Title: LOC100790393 – MPN domain-containing protein in Glycine max [I1LMP2]

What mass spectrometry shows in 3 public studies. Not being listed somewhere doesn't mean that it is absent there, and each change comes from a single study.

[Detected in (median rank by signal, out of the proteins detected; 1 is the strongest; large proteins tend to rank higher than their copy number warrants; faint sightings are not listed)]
* radicle — #340 of 3100 (1 study)
* tofu — #500 of 1300 (1 study)
* miso (microbial community with Glycine max) — #660 of 1200 (1 study)
* leaf — #890 of 1900 (1 study)